== JAM3 (Junctional adhesion molecule C) in Macaca mulatta ==

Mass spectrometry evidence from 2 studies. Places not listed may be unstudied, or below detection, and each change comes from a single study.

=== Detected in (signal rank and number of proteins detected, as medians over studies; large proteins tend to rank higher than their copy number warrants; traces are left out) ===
• skeletal muscle	#490 of 2000 (1 study)
• heart	#640 of 3300 (1 study)
• hypothalamus	#1200 of 6100 (1 study)
• superior temporal gyrus	#1700 of 6000 (1 study)
• carotid artery	#1500 of 4500 (1 study)
• supramarginal gyrus	#1800 of 6200 (1 study)
• uterus	#1700 of 4800 (1 study)
• ovary	#1700 of 4400 (1 study)
• frontal pole	#2100 of 6000 (1 study)
• facial skin	#1900 of 3400 (1 study)
• hippocampus	#2800 of 5800 (1 study)
• pituitary gland	#3300 of 7200 (1 study)
• thymus	#3600 of 6800 (1 study)

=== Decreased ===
• albumin-depleted amniotic fluid from pregnant rhesus macaques | gestation day 135 vs day 85 | 1.6-fold (n=7)